Aarsd1, Alanyl-tRNA editing protein Aarsd1, Rattus norvegicus [Q5XI97]

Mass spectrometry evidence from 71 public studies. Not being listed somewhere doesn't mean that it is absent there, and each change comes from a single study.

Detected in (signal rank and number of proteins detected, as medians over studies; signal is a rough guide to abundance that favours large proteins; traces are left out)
RCS cells  no. 480 of 3400 (1 study)
left atrium  no. 850 of 5600 (1 study)
right atrium  no. 900 of 5700 (1 study)
right ventricle  no. 780 of 3200 (2 studies, 470 to 1100)
NR8383 macrophages  no. 510 of 1300 (1 study)
NR8383 cells  no. 860 of 3700 (2 studies, 610 to 1100)
C6 cells  no. 540 of 1300 (1 study)
left ventricle  no. 1100 of 5400 (1 study)
INS-1 832/13 cells  no. 860 of 3200 (1 study)
INS-1 cells  no. 1100 of 5000 (1 study)
INS-1E cells  no. 1800 of 10000 (1 study)
primitive heart tube  no. 1600 of 7100 (1 study)
cortical neurons  no. 1100 of 3300 (2 studies, 860 to 1400)
spermatocytes  no. 1400 of 4300 (1 study)
trigeminal ganglion  no. 1500 of 4800 (1 study)
skeletal muscle  no. 1300 of 3400 (1 study)
heart  no. 1400 of 4000 (11 studies, middle half 1100 to 1500)
PC12 cells  no. 1400 of 3600 (3 studies, 680 to 1700)
cultured neuronal cells  no. 1800 of 6300 (1 study)
spinal cord  no. 1800 of 5500 (4 studies, 1400 to 2100)
spermatids  no. 1600 of 4200 (1 study)
muscle  no. 930 of 1400 (1 study)
cerebellar white matter  no. 1700 of 4900 (1 study)
kidney  no. 1800 of 5100 (5 studies, 1400 to 2600)
brain  no. 1400 of 3200 (3 studies, 970 to 2700)
heart ventricle  no. 1200 of 2100 (1 study)
lateral septum  no. 1600 of 3800 (1 study)
Sertoli cells  no. 1800 of 4400 (1 study)
testis  no. 2000 of 5600 (1 study)
heart left ventricle  no. 1600 of 3300 (4 studies, 900 to 1700)
lung  no. 2400 of 7600 (2 studies, 2300 to 2600)
cerebellum molecular layer  no. 2000 of 5100 (1 study)
cardiomyocytes  no. 1700 of 3500 (2 studies)
thymus  no. 1800 of 3800 (1 study)
kidney tubules  no. 2300 of 5900 (1 study)
hippocampus  no. 2300 of 5600 (5 studies, 1500 to 4000)
heart primordium  no. 2600 of 7200 (1 study)
liver  no. 1900 of 3500 (9 studies, middle half 1500 to 2200)
submandibular gland  no. 2300 of 4700 (1 study)
cardiac fibroblasts  no. 1800 of 2800 (1 study)
glomerulus  no. 2800 of 6200 (1 study)
frontal cortex  no. 2700 of 5800 (2 studies, 2700 to 2800)
prostate  no. 2400 of 3900 (1 study)
medial prefrontal cortex  no. 2800 of 4500 (1 study)
nucleus accumbens  no. 3300 of 5900 (2 studies, 2600 to 3900)
medial amygdala  no. 2900 of 4500 (1 study)
neurointermediate lobe of pituitary  no. 3900 of 7400 (2 studies, 3600 to 4200)

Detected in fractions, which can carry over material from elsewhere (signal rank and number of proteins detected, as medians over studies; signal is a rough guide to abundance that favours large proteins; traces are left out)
INS-1E cells, cytoplasm  no. 720 of 6800 (1 study)

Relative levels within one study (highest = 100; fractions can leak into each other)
skeletal muscle 100, kidney 90, testis 56, lung 43
tumor cell spheroids 100, microvascular fragment spheroids 53, angiotumoroids 24
fractions of INS-1E cells: cytoplasm 100, whole 24, membranes 1, nucleus 1

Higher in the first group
3 days of differentiation vs undifferentiated myoblasts [membrane-enriched fraction of rat L6 myoblast cell line differentiated into myotubes]: 1.3x (n=3)
7-day myotubes vs undifferentiated myoblasts [membrane-enriched fraction of rat L6 myoblast cell line differentiated into myotubes]: 1.7x (n=3)

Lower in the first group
angiotumoroid (tumor cells plus microvascular fragments) vs tumor cell spheroid [angiotumoroids of primary rat breast tumor cells co-cultured with adipose-derived microvascular fragments in low-attachment culture vs spheroids of primary rat breast tumor cells grown in low-attachment culture]: 3.8x (n=4)
angiotumoroid (tumor cells plus microvascular fragments) vs microvascular fragment spheroid [angiotumoroids of primary rat breast tumor cells co-cultured with adipose-derived microvascular fragments in low-attachment culture vs spheroids of rat adipose-derived microvascular fragments grown in low-attachment culture]: 2.2x (n=4)

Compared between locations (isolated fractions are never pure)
cytoplasm vs total lysate [Rattus norvegicus INS-1E cells]: 3.1x higher (n=3)
membrane fraction vs total lysate [Rattus norvegicus INS-1E cells]: 30x lower (n=3)
nucleus vs total lysate [Rattus norvegicus INS-1E cells]: 28x lower (n=3)
lung vs kidney [Rattus norvegicus]: 2.2x lower (n=4)
skeletal muscle vs liver, both fresh frozen [Rattus norvegicus]: 2.4x higher (n=4)
testis vs kidney [Rattus norvegicus]: 1.6x lower (n=4)